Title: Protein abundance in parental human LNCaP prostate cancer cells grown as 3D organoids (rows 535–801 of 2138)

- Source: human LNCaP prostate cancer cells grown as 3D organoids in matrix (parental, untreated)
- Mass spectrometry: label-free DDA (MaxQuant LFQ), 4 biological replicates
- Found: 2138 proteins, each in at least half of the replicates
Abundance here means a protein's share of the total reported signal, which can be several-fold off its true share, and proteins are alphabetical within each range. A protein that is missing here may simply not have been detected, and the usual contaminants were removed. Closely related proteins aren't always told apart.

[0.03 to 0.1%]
{"gene": "ACY1", "protein": "Aminoacylase-1"}
{"gene": "ADK", "protein": "Adenosine kinase"}
{"gene": "AIMP1", "protein": "Aminoacyl tRNA synthase complex-interacting multifunctional protein 1"}
{"gene": "ALDH1B1", "protein": "Aldehyde dehydrogenase X, mitochondrial"}
{"gene": "ALDH2", "protein": "Aldehyde dehydrogenase, mitochondrial"}
{"gene": "ANP32B", "protein": "Acidic leucine-rich nuclear phosphoprotein 32 family member B"}
{"gene": "ANXA11", "protein": "Annexin A11"}
{"gene": "ANXA7", "protein": "Annexin A7"}
{"gene": "ARF1/ARF3", "protein": "ADP-ribosylation factor 1"}
{"gene": "BLVRA", "protein": "Biliverdin reductase A"}
{"gene": "BPNT1", "protein": "3'(2'),5'-bisphosphate nucleotidase 1"}
{"gene": "CAPRIN1", "protein": "Caprin-1"}
{"gene": "CD9", "protein": "CD9 antigen"}
{"gene": "CDC37", "protein": "Hsp90 co-chaperone Cdc37"}
{"gene": "CDH1", "protein": "Cadherin-1"}
{"gene": "CHORDC1", "protein": "Cysteine and histidine-rich domain-containing protein 1"}
{"gene": "COPS4", "protein": "COP9 signalosome complex subunit 4"}
{"gene": "COX5B", "protein": "Cytochrome c oxidase subunit 5B, mitochondrial"}
{"gene": "COX7A2", "protein": "Cytochrome c oxidase subunit 7A2, mitochondrial"}
{"gene": "CPSF6", "protein": "Cleavage and polyadenylation specificity factor subunit 6"}
{"gene": "CPT2", "protein": "Carnitine O-palmitoyltransferase 2, mitochondrial"}
{"gene": "CSNK2A1/CSNK2A3", "protein": "Casein kinase II subunit alpha"}
{"gene": "CTSD", "protein": "Cathepsin D"}
{"gene": "DBT", "protein": "Lipoamide acyltransferase component of branched-chain alpha-keto acid dehydrogenase complex, mitochondrial"}
{"gene": "DDX39B", "protein": "Spliceosome RNA helicase DDX39B"}
{"gene": "DDX3X", "protein": "ATP-dependent RNA helicase DDX3X"}
{"gene": "DDX6", "protein": "Probable ATP-dependent RNA helicase DDX6"}
{"gene": "DHRS7", "protein": "Dehydrogenase/reductase SDR family member 7"}
{"gene": "DKC1", "protein": "H/ACA ribonucleoprotein complex subunit DKC1"}
{"gene": "DLAT", "protein": "Dihydrolipoyllysine-residue acetyltransferase component of pyruvate dehydrogenase complex, mitochondrial"}
{"gene": "DPP7", "protein": "Dipeptidyl peptidase 2"}
{"gene": "DPY30", "protein": "Protein dpy-30 homolog"}
{"gene": "DSP", "protein": "Desmoplakin"}
{"gene": "EIF2S2", "protein": "Eukaryotic translation initiation factor 2 subunit 2"}
{"gene": "EIF3E", "protein": "Eukaryotic translation initiation factor 3 subunit E"}
{"gene": "EIF4A3", "protein": "Eukaryotic initiation factor 4A-III"}
{"gene": "ELOC", "protein": "Elongin-C"}
{"gene": "ERGIC1", "protein": "Endoplasmic reticulum-Golgi intermediate compartment protein 1"}
{"gene": "FAU", "protein": "Ubiquitin-like FUBI-ribosomal protein eS30 fusion protein"}
{"gene": "FDPS", "protein": "Farnesyl pyrophosphate synthase"}
{"gene": "FEN1", "protein": "Flap endonuclease 1"}
{"gene": "FKBP5", "protein": "Peptidyl-prolyl cis-trans isomerase FKBP5"}
{"gene": "G3BP1", "protein": "Ras GTPase-activating protein-binding protein 1"}
{"gene": "G3BP2", "protein": "Ras GTPase-activating protein-binding protein 2"}
{"gene": "GATD3", "protein": "Glutamine amidotransferase-like class 1 domain-containing protein 3, mitochondrial"}
{"gene": "GDI1", "protein": "Rab GDP dissociation inhibitor alpha"}
{"gene": "GLOD4", "protein": "Glyoxalase domain-containing protein 4"}
{"gene": "GLRX3", "protein": "Glutaredoxin-3"}
{"gene": "HEBP2", "protein": "Heme-binding protein 2"}
{"gene": "HEXB", "protein": "Beta-hexosaminidase subunit beta"}
{"gene": "HIBADH", "protein": "3-hydroxyisobutyrate dehydrogenase, mitochondrial"}
{"gene": "HINT2", "protein": "Adenosine 5'-monophosphoramidase HINT2"}
{"gene": "HNRNPAB", "protein": "Heterogeneous nuclear ribonucleoprotein A/B"}
{"gene": "HNRNPD", "protein": "Heterogeneous nuclear ribonucleoprotein D0"}
{"gene": "HNRNPDL", "protein": "Heterogeneous nuclear ribonucleoprotein D-like"}
{"gene": "IARS2", "protein": "Isoleucine--tRNA ligase, mitochondrial"}
{"gene": "IDH3A", "protein": "Isocitrate dehydrogenase [NAD] subunit alpha, mitochondrial"}
{"gene": "IPO7", "protein": "Importin-7"}
{"gene": "ISOC2", "protein": "Isochorismatase domain-containing protein 2"}
{"gene": "JPT2", "protein": "Jupiter microtubule associated homolog 2"}
{"gene": "LARP1", "protein": "La-related protein 1"}
{"gene": "LMAN2", "protein": "Vesicular integral-membrane protein VIP36"}
{"gene": "LYPLAL1", "protein": "Lysophospholipase-like protein 1"}
{"gene": "MAP2K1", "protein": "Dual specificity mitogen-activated protein kinase kinase 1"}
{"gene": "MCM2", "protein": "DNA replication licensing factor MCM2"}
{"gene": "MCM3", "protein": "DNA replication licensing factor MCM3"}
{"gene": "MGST1", "protein": "Microsomal glutathione S-transferase 1"}
{"gene": "MIA3", "protein": "Transport and Golgi organization protein 1 homolog"}
{"gene": "MPST", "protein": "3-mercaptopyruvate sulfurtransferase"}
{"gene": "MTDH", "protein": "Protein LYRIC"}
{"gene": "MYO1C", "protein": "Unconventional myosin-Ic"}
{"gene": "NCAM2", "protein": "Neural cell adhesion molecule 2"}
{"gene": "NDUFA5", "protein": "NADH dehydrogenase [ubiquinone] 1 alpha subcomplex subunit 5"}
{"gene": "NDUFA8", "protein": "NADH dehydrogenase [ubiquinone] 1 alpha subcomplex subunit 8"}
{"gene": "NDUFB10", "protein": "NADH dehydrogenase [ubiquinone] 1 beta subcomplex subunit 10"}
{"gene": "NDUFV1", "protein": "NADH dehydrogenase [ubiquinone] flavoprotein 1, mitochondrial"}
{"gene": "NSFL1C", "protein": "NSFL1 cofactor p47"}
{"gene": "NSUN2", "protein": "RNA cytosine C(5)-methyltransferase NSUN2"}
{"gene": "PAFAH1B3", "protein": "Platelet-activating factor acetylhydrolase IB subunit alpha1"}
{"gene": "PDCD5", "protein": "Programmed cell death protein 5"}
{"gene": "PFKP", "protein": "ATP-dependent 6-phosphofructokinase, platelet type"}
{"gene": "PGAM5", "protein": "Serine/threonine-protein phosphatase PGAM5, mitochondrial"}
{"gene": "PITRM1", "protein": "Presequence protease, mitochondrial"}
{"gene": "PKP3", "protein": "Plakophilin-3"}
{"gene": "PLIN3", "protein": "Perilipin-3"}
{"gene": "PNPO", "protein": "Pyridoxine-5'-phosphate oxidase"}
{"gene": "PPP2R2A", "protein": "Serine/threonine-protein phosphatase 2A 55 kDa regulatory subunit B alpha isoform"}
{"gene": "PRMT5", "protein": "Protein arginine N-methyltransferase 5"}
{"gene": "PRPF8", "protein": "Pre-mRNA-processing-splicing factor 8"}
{"gene": "PSMA2", "protein": "Proteasome subunit alpha type-2"}
{"gene": "PSMA4", "protein": "Proteasome subunit alpha type-4"}
{"gene": "PSMB1", "protein": "Proteasome subunit beta type-1"}
{"gene": "PSMC5", "protein": "26S proteasome regulatory subunit 8"}
{"gene": "PSMC6", "protein": "26S proteasome regulatory subunit 10B"}
{"gene": "PSMD1", "protein": "26S proteasome non-ATPase regulatory subunit 1"}
{"gene": "PSMD3", "protein": "26S proteasome non-ATPase regulatory subunit 3"}
{"gene": "PSMD4", "protein": "26S proteasome non-ATPase regulatory subunit 4"}
{"gene": "PSMD8", "protein": "26S proteasome non-ATPase regulatory subunit 8"}
{"gene": "PSME2", "protein": "Proteasome activator complex subunit 2"}
{"gene": "PSME3", "protein": "Proteasome activator complex subunit 3"}
{"gene": "PYCR3", "protein": "Pyrroline-5-carboxylate reductase 3"}
{"gene": "PYGB", "protein": "Glycogen phosphorylase, brain form"}
{"gene": "RANGAP1", "protein": "Ran GTPase-activating protein 1"}
{"gene": "RBBP7", "protein": "Histone-binding protein RBBP7"}
{"gene": "RBMX", "protein": "RNA-binding motif protein, X chromosome"}
{"gene": "RCN2", "protein": "Reticulocalbin-2"}
{"gene": "RPL37A", "protein": "Large ribosomal subunit protein eL43"}
{"gene": "RPS21", "protein": "Small ribosomal subunit protein eS21"}
{"gene": "RRM1", "protein": "Ribonucleoside-diphosphate reductase large subunit"}
{"gene": "RTCB", "protein": "RNA-splicing ligase RtcB homolog"}
{"gene": "RTRAF", "protein": "RNA transcription, translation and transport factor protein"}
{"gene": "SEC13", "protein": "Protein SEC13 homolog"}
{"gene": "SEC31A", "protein": "Protein transport protein Sec31A"}
{"gene": "SF3A1", "protein": "Splicing factor 3A subunit 1"}
{"gene": "SKP1", "protein": "S-phase kinase-associated protein 1"}
{"gene": "SNRPA", "protein": "U1 small nuclear ribonucleoprotein A"}
{"gene": "SNRPB/SNRPN", "protein": "Small nuclear ribonucleoprotein-associated proteins B and B'"}
{"gene": "SRM", "protein": "Spermidine synthase"}
{"gene": "SRP14", "protein": "Signal recognition particle 14 kDa protein"}
{"gene": "SRP68", "protein": "Signal recognition particle subunit SRP68"}
{"gene": "SRP72", "protein": "Signal recognition particle subunit SRP72"}
{"gene": "SUB1", "protein": "Activated RNA polymerase II transcriptional coactivator p15"}
{"gene": "SUCLG1", "protein": "Succinate--CoA ligase [ADP/GDP-forming] subunit alpha, mitochondrial"}
{"gene": "SUMF1", "protein": "Formylglycine-generating enzyme"}
{"gene": "TARDBP", "protein": "TAR DNA-binding protein 43"}
{"gene": "TIMM13", "protein": "Mitochondrial import inner membrane translocase subunit Tim13"}
{"gene": "TIMM44", "protein": "Mitochondrial import inner membrane translocase subunit TIM44"}
{"gene": "TKFC", "protein": "Triokinase/FMN cyclase"}
{"gene": "TPD52L2", "protein": "Tumor protein D54"}
{"gene": "TPP1", "protein": "Tripeptidyl-peptidase 1"}
{"gene": "TPT1", "protein": "Translationally-controlled tumor protein"}
{"gene": "TUBA4A", "protein": "Tubulin alpha-4A chain"}
{"gene": "TXNDC5", "protein": "Thioredoxin domain-containing protein 5"}
{"gene": "TXNL1", "protein": "Thioredoxin-like protein 1"}
{"gene": "UBE2I", "protein": "SUMO-conjugating enzyme UBC9"}
{"gene": "UBE2M", "protein": "NEDD8-conjugating enzyme Ubc12"}
{"gene": "UBTF", "protein": "Nucleolar transcription factor 1"}
{"gene": "UQCRFS1/UQCRFS1P1", "protein": "Cytochrome b-c1 complex subunit Rieske, mitochondrial"}
{"gene": "USP5", "protein": "Ubiquitin carboxyl-terminal hydrolase 5"}
{"gene": "UTRN", "protein": "Utrophin"}
{"gene": "WARS1", "protein": "Tryptophan--tRNA ligase, cytoplasmic"}
{"gene": "YWHAH", "protein": "14-3-3 protein eta"}

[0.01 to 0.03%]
{"gene name": "ABCE1", "name": "ATP-binding cassette sub-family E member 1"}
{"gene name": "ACAA1", "name": "3-ketoacyl-CoA thiolase, peroxisomal"}
{"gene name": "ACACA", "name": "Acetyl-CoA carboxylase 1"}
{"gene name": "ACAT2", "name": "Acetyl-CoA acetyltransferase, cytosolic"}
{"gene name": "ACOT13", "name": "Acyl-coenzyme A thioesterase 13"}
{"gene name": "ACSL1", "name": "Long-chain-fatty-acid--CoA ligase 1"}
{"gene name": "ACTN1", "name": "Alpha-actinin-1"}
{"gene name": "ADAR", "name": "Double-stranded RNA-specific adenosine deaminase"}
{"gene name": "AHNAK", "name": "Neuroblast differentiation-associated protein AHNAK"}
{"gene name": "AHSA1", "name": "Activator of 90 kDa heat shock protein ATPase homolog 1"}
{"gene name": "AIMP2", "name": "Aminoacyl tRNA synthase complex-interacting multifunctional protein 2"}
{"gene name": "AK1", "name": "Adenylate kinase isoenzyme 1"}
{"gene name": "API5", "name": "Apoptosis inhibitor 5"}
{"gene name": "ARF4", "name": "ADP-ribosylation factor 4"}
{"gene name": "ARG2", "name": "Arginase-2, mitochondrial"}
{"gene name": "ARL3", "name": "ADP-ribosylation factor-like protein 3"}
{"gene name": "ATOX1", "name": "Copper transport protein ATOX1"}
{"gene name": "ATP5MG", "name": "ATP synthase F(0) complex subunit g, mitochondrial"}
{"gene name": "BSG", "name": "Basigin"}
{"gene name": "CALD1", "name": "Caldesmon"}
{"gene name": "CAPN1", "name": "Calpain-1 catalytic subunit"}
{"gene name": "CAPZA1", "name": "F-actin-capping protein subunit alpha-1"}
{"gene name": "CBX5", "name": "Chromobox protein homolog 5"}
{"gene name": "CHCHD2/CHCHD2P9", "name": "Coiled-coil-helix-coiled-coil-helix domain-containing protein 2"}
{"gene name": "CIAPIN1", "name": "Anamorsin"}
{"gene name": "CIRBP", "name": "Cold-inducible RNA-binding protein"}
{"gene name": "COPE", "name": "Coatomer subunit epsilon"}
{"gene name": "CTSB", "name": "Cathepsin B"}
{"gene name": "CYC1", "name": "Cytochrome c1, heme protein, mitochondrial"}
{"gene name": "DARS2", "name": "Aspartate--tRNA ligase, mitochondrial"}
{"gene name": "DCTN2", "name": "Dynactin subunit 2"}
{"gene name": "DHX36", "name": "ATP-dependent DNA/RNA helicase DHX36"}
{"gene name": "DIABLO", "name": "Diablo IAP-binding mitochondrial protein"}
{"gene name": "DNAJA1", "name": "DnaJ homolog subfamily A member 1"}
{"gene name": "DNAJA2", "name": "DnaJ homolog subfamily A member 2"}
{"gene name": "DPP3", "name": "Dipeptidyl peptidase 3"}
{"gene name": "DSG2", "name": "Desmoglein-2"}
{"gene name": "EIF2A", "name": "Eukaryotic translation initiation factor 2A"}
{"gene name": "EIF3D", "name": "Eukaryotic translation initiation factor 3 subunit D"}
{"gene name": "EIF3G", "name": "Eukaryotic translation initiation factor 3 subunit G"}
{"gene name": "EIF5B", "name": "Eukaryotic translation initiation factor 5B"}
{"gene name": "ERLIN2", "name": "Erlin-2"}
{"gene name": "ESYT1", "name": "Extended synaptotagmin-1"}
{"gene name": "FAM120A", "name": "Constitutive coactivator of PPAR-gamma-like protein 1"}
{"gene name": "FAM98B", "name": "Protein FAM98B"}
{"gene name": "FDXR", "name": "NADPH:adrenodoxin oxidoreductase, mitochondrial"}
{"gene name": "FKBP1A", "name": "Peptidyl-prolyl cis-trans isomerase FKBP1A"}
{"gene name": "G6PD", "name": "Glucose-6-phosphate 1-dehydrogenase"}
{"gene name": "GSTO1", "name": "Glutathione S-transferase omega-1"}
{"gene name": "GTF2I", "name": "General transcription factor II-I"}
{"gene name": "GTPBP4", "name": "GTP-binding protein 4"}
{"gene name": "H1-10", "name": "Histone H1.10"}
{"gene name": "HARS1", "name": "Histidine--tRNA ligase, cytoplasmic"}
{"gene name": "HDGF", "name": "Hepatoma-derived growth factor"}
{"gene name": "HK1", "name": "Hexokinase-1"}
{"gene name": "HNRNPK", "name": "Heterogeneous nuclear ribonucleoprotein K"}
{"gene name": "HSDL2", "name": "Hydroxysteroid dehydrogenase-like protein 2"}
{"gene name": "HUWE1", "name": "E3 ubiquitin-protein ligase HUWE1"}
{"gene name": "ISG15", "name": "Ubiquitin-like protein ISG15"}
{"gene name": "KLK3", "name": "Prostate-specific antigen"}
{"gene name": "LETM1", "name": "Mitochondrial proton/calcium exchanger protein"}
{"gene name": "LRPAP1", "name": "Alpha-2-macroglobulin receptor-associated protein"}
{"gene name": "LRRC47", "name": "Leucine-rich repeat-containing protein 47"}
{"gene name": "LYPLA1", "name": "Acyl-protein thioesterase 1"}
{"gene name": "LYRM7", "name": "Complex III assembly factor LYRM7"}
{"gene name": "MAT2A", "name": "S-adenosylmethionine synthase isoform type-2"}
{"gene name": "ME2", "name": "NAD-dependent malic enzyme, mitochondrial"}
{"gene name": "MPI", "name": "Mannose-6-phosphate isomerase"}
{"gene name": "MT-CO2", "name": "Cytochrome c oxidase subunit 2"}
{"gene name": "NAXE", "name": "NAD(P)H-hydrate epimerase"}
{"gene name": "NDUFA4", "name": "Cytochrome c oxidase subunit NDUFA4"}
{"gene name": "NDUFAB1", "name": "Acyl carrier protein, mitochondrial"}
{"gene name": "NDUFS3", "name": "NADH dehydrogenase [ubiquinone] iron-sulfur protein 3, mitochondrial"}
{"gene name": "NFIX", "name": "Nuclear factor 1 X-type"}
{"gene name": "NHERF1", "name": "Na(+)/H(+) exchange regulatory cofactor NHE-RF1"}
{"gene name": "NIPSNAP2", "name": "Protein NipSnap homolog 2"}
{"gene name": "NOP2", "name": "28S rRNA (cytosine(4447)-C(5))-methyltransferase"}
{"gene name": "NUP210", "name": "Nuclear pore membrane glycoprotein 210"}
{"gene name": "NUP93", "name": "Nuclear pore complex protein Nup93"}
{"gene name": "OCIAD1", "name": "OCIA domain-containing protein 1"}
{"gene name": "OSBP", "name": "Oxysterol-binding protein 1"}
{"gene name": "PDAP1", "name": "28 kDa heat- and acid-stable phosphoprotein"}
{"gene name": "PDLIM5", "name": "PDZ and LIM domain protein 5"}
{"gene name": "PGRMC1", "name": "Membrane-associated progesterone receptor component 1"}
{"gene name": "PLOD1", "name": "Procollagen-lysine,2-oxoglutarate 5-dioxygenase 1"}
{"gene name": "PMPCB", "name": "Mitochondrial-processing peptidase subunit beta"}
{"gene name": "PPAT", "name": "Amidophosphoribosyltransferase"}
{"gene name": "PSMB3", "name": "Proteasome subunit beta type-3"}
{"gene name": "PSMB7", "name": "Proteasome subunit beta type-7"}
{"gene name": "PSPC1", "name": "Paraspeckle component 1"}
{"gene name": "PSPH", "name": "Phosphoserine phosphatase"}
{"gene name": "PTPA", "name": "Serine/threonine-protein phosphatase 2A activator"}
{"gene name": "RAC1/RAC3/RAC2", "name": "Ras-related C3 botulinum toxin substrate 1"}
{"gene name": "RBM8A", "name": "RNA-binding protein 8A"}
{"gene name": "RCC1", "name": "Regulator of chromosome condensation"}
{"gene name": "RECQL", "name": "ATP-dependent DNA helicase Q1"}
{"gene name": "RPA1", "name": "Replication protein A 70 kDa DNA-binding subunit"}
{"gene name": "RPL35A", "name": "Large ribosomal subunit protein eL33"}
{"gene name": "RPL38", "name": "Large ribosomal subunit protein eL38"}
{"gene name": "RPS28", "name": "Small ribosomal subunit protein eS28"}
{"gene name": "RSL1D1", "name": "Ribosomal L1 domain-containing protein 1"}
{"gene name": "SDHB", "name": "Succinate dehydrogenase [ubiquinone] iron-sulfur subunit, mitochondrial"}
{"gene name": "SEC22B", "name": "Vesicle-trafficking protein SEC22b"}
{"gene name": "SF3A3", "name": "Splicing factor 3A subunit 3"}
{"gene name": "SFXN3", "name": "Sideroflexin-3"}
{"gene name": "SNRNP40", "name": "U5 small nuclear ribonucleoprotein 40 kDa protein"}
{"gene name": "SRPRB", "name": "Signal recognition particle receptor subunit beta"}
{"gene name": "SSR4", "name": "Translocon-associated protein subunit delta"}
{"gene name": "STK39", "name": "STE20/SPS1-related proline-alanine-rich protein kinase"}
{"gene name": "TBCB", "name": "Tubulin-folding cofactor B"}
{"gene name": "TECR", "name": "Very-long-chain enoyl-CoA reductase"}
{"gene name": "TFG", "name": "Protein TFG"}
{"gene name": "TMEM205", "name": "Transmembrane protein 205"}
{"gene name": "TOP1", "name": "DNA topoisomerase 1"}
{"gene name": "TRA2B", "name": "Transformer-2 protein homolog beta"}
{"gene name": "TST", "name": "Thiosulfate sulfurtransferase"}
{"gene name": "U2AF1", "name": "Splicing factor U2AF 35 kDa subunit"}
{"gene name": "UBAP2L", "name": "Ubiquitin-associated protein 2-like"}
{"gene name": "UBE2K", "name": "Ubiquitin-conjugating enzyme E2 K"}
{"gene name": "UGGT1", "name": "UDP-glucose:glycoprotein glucosyltransferase 1"}
{"gene name": "UQCRB", "name": "Cytochrome b-c1 complex subunit 7"}
{"gene name": "USP7", "name": "Ubiquitin carboxyl-terminal hydrolase 7"}
{"gene name": "VTA1", "name": "Vacuolar protein sorting-associated protein VTA1 homolog"}
{"gene name": "WDR77", "name": "Methylosome protein WDR77"}
{"gene name": "XPO1", "name": "Exportin-1"}